== Saccharomyces cerevisiae ILV6 Acetolactate synthase small subunit, mitochondrial [P25605] ==

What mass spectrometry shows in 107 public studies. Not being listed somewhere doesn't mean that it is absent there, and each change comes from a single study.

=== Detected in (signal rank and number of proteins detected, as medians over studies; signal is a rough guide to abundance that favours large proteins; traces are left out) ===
* cultured cells [no. 420 of 2800 (88 studies, middle half 300 to 580)]
* colonies [no. 430 of 2500 (1 study)]
* meiotic cells [no. 510 of 2600 (1 study)]
* yeast bread (Triticum aestivum with Saccharomyces cerevisiae) [no. 660 of 1400 (1 study)]

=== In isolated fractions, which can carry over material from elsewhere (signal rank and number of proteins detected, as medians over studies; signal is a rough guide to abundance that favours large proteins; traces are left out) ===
* cultured cells, 3,000 g pellet [no. 29 of 3900 (1 study)]
* cultured cells, mitochondria [no. 64 of 2600 (7 studies, 30 to 90)]
* cultured cells, 1,000 g pellet [no. 87 of 3900 (1 study)]
* cultured cells, 6,000 g pellet [no. 170 of 4000 (1 study)]
* cultured cells, nucleus [no. 400 of 3400 (2 studies, 170 to 630)]
* cultured cells, soluble fraction [no. 360 of 2700 (3 studies, 350 to 400)]
* cultured cells, insoluble fraction [no. 520 of 3000 (2 studies, 410 to 620)]
* cultured cells, vacuolar membrane [no. 550 of 2600 (1 study)]
* cultured cells, chromatin [no. 1100 of 4600 (1 study)]

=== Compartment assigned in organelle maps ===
* mitochondrion [yeast cells]

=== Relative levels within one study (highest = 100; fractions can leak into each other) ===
* fractions of cultured cells: whole 100, crude membranes 81, carbonate-washed membranes 44, ER membranes, Rtn1 immunoisolation 29
* fractions of cultured cells: 3,000 g pellet 100, 1,000 g pellet 72, 6,000 g pellet 25, 12,000 g pellet 1, down to cytosol 1

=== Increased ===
* Saccharomyces cerevisiae chemostat cultures at dilution rate 0.2 per hour | nitrogen limitation (C/N 50) vs carbon limitation | 1.5× (n=2)
* chromatin fraction of alpha-factor G1-arrested Saccharomyces cerevisiae cells | Zeocin vs untreated, in wild-type cells | 1.4× (n=3)
* Saccharomyces cerevisiae W303-derived yeast cells | pho81 deletion vs wild type, both under phosphate starvation | 1.6× (n=3)
* Saccharomyces cerevisiae W303-derived yeast cells | atg13 pho81 double deletion vs wild type, both under phosphate starvation | 1.5× (n=3)

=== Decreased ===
* Saccharomyces cerevisiae bioethanol strain Ethanol Red grown in anaerobic glucose-limited chemostats | 12 °C vs 30 °C | 2.2× (n=3)
* Saccharomyces cerevisiae cells grown in synthetic complete glucose medium | ups1Δ vs wild type | 1.6× (n=4)
* sucrose gradient fractions of formaldehyde-crosslinked cytoplasmic extracts from Saccharomyces cerevisiae BY4741 cells | 0.45 mM H2O2 (15 min) vs untreated, monosome fraction | 3× (n=4)
* sucrose gradient fractions of formaldehyde-crosslinked cytoplasmic extracts from Saccharomyces cerevisiae BY4741 cells | 10 mM 3-AT (15 min) vs untreated, monosome fraction | 4× (n=4)
* clarified lysate of Saccharomyces cerevisiae BY4742 cells from log-phase culture | desiccated and rehydrated soluble fraction vs total lysate | 2.9× (n=3)
* haploid Saccharomyces cerevisiae cells grown in SCD medium | prior heat shock vs no heat shock, 20 h glucose starvation | 1.7× (n=4)

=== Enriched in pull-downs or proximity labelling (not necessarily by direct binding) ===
* anti-c-Myc pull-downs from Saccharomyces cerevisiae cells treated with cycloheximide | Stm1 pull-down vs GFP control pull-down | 3.7× (n=3)

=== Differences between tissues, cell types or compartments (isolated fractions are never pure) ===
* Saccharomyces cerevisiae cells expressing Elo3 bait grown in SCD complete medium | Elo3-isolated ER membranes vs whole cell lysate | 3.2× lower (n=3)
* Saccharomyces cerevisiae cells expressing Rtn1 bait grown in SCD complete medium | Rtn1-isolated ER membranes vs whole cell lysate | 2.3× lower (n=3)

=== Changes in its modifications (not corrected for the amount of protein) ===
* S26 phosphorylation (P25605): Saccharomyces cerevisiae wild-type cells grown in synthetic dextrose complete medium | nitrogen starvation vs exponential growth, wild type | 4.2× lower (n=6)
* T281 phosphorylation (P25605): Saccharomyces cerevisiae wild-type cells grown in synthetic dextrose complete medium | nitrogen starvation vs exponential growth, wild type | 1.5× lower (n=6)